## Mup10 (Major urinary protein 10), Mus musculus [A2BIN1]

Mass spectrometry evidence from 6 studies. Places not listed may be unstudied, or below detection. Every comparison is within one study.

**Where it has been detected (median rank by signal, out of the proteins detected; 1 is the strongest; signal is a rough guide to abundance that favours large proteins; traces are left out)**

* left atrium | rank 1700 of 5500 (1 study)
* right atrium | rank 1800 of 5500 (1 study)
* heart left ventricle | rank 2200 of 5100 (1 study)
* right ventricle | rank 3100 of 5100 (1 study)
* left ventricle | rank 3100 of 4900 (1 study)
* brain | rank 5200 of 9100 (2 studies, 4600 to 5800)

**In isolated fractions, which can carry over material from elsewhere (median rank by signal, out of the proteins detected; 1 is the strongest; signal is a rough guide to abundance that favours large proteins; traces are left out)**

* blood serum, VLDL | rank 8 of 960 (1 study)
* blood serum, LDL | rank 15 of 400 (1 study)
* blood serum, HDL | rank 41 of 610 (1 study)

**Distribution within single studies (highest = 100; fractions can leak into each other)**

* right atrium 100, left atrium 90, right ventricle 32, left ventricle 12
* liver 100, kidney 15, brain 9

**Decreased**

* blood plasma of C57BL/6 (Black) mice | 5 days after Trypanosoma brucei brucei infection vs before infection, in control Black mice | 8.8× (n=4)
* blood plasma of haptoglobin-knockout mice | 5 days after Trypanosoma brucei brucei infection vs before infection, in haptoglobin-knockout mice | 9.5× (n=4)
* blood plasma of C57BL/6 (Black) mice | 12 days after Trypanosoma brucei brucei infection vs before infection, in control Black mice | 4.3× (n=3)
* blood plasma of haptoglobin-knockout mice | 12 days after Trypanosoma brucei brucei infection vs before infection, in haptoglobin-knockout mice | 2.7× (n=3)

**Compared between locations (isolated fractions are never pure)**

* Mus musculus | kidney vs brain | 1.6× higher (n=2)
* heart tissue of mice | left atrium vs left ventricle | 6.3× higher (n=3)
* Mus musculus | liver vs brain | 11× higher (n=2)
* heart tissue of mice | right atrium vs right ventricle | 2.9× higher (n=3)